== SERPINB6, Serpin B6 in Sus scrofa [I3LCP8] ==

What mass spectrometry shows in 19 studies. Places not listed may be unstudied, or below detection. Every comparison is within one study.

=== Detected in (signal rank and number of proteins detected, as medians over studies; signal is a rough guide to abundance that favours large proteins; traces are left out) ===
  feces (microbial community with Sus scrofa domesticus) [#27 of 160 (1 study)]
  jejunum [#130 of 3500 (1 study)]
  duodenum [#160 of 3500 (1 study)]
  ileum [#240 of 3300 (1 study)]
  stomach pylorus [#270 of 3000 (1 study)]
  jejunum [#230 of 1300 (1 study)]
  jejunum (Sus scrofa domesticus with Porcine epidemic diarrhea virus) [#260 of 1300 (1 study)]
  pituitary gland [#580 of 6400 (1 study)]
  distal colon [#450 of 3200 (1 study)]
  lung [#540 of 4600 (1 study)]
  proximal colon [#490 of 3500 (1 study)]
  IPEC-J2 cells [#390 of 2000 (1 study)]
  IPEC-J2 cells (Sus scrofa with Salmonella enterica) [#420 of 2100 (1 study)]
  lung [#740 of 6100 (1 study)]
  cecum [#570 of 3500 (1 study)]
  anterior pituitary cells [#920 of 6400 (1 study)]
  kidney [#720 of 3300 (1 study)]
  small intestine submucosa [#530 of 1300 (1 study)]
  breast [#840 of 2200 (1 study)]
  liver [#1400 of 5600 (1 study)]
  skeletal muscle [#1000 of 3000 (1 study)]
  sperm [#860 of 1700 (1 study)]
  endometrium [#1500 of 5100 (1 study)]
  stomach fundus [#1100 of 2400 (1 study)]
  caudate nucleus [#1700 of 5100 (1 study)]
  sperm [#950 of 1500 (2 studies, 770 to 1100)]
  heart [#1200 of 2400 (1 study)]
  cerebral cortex [#1700 of 4600 (1 study)]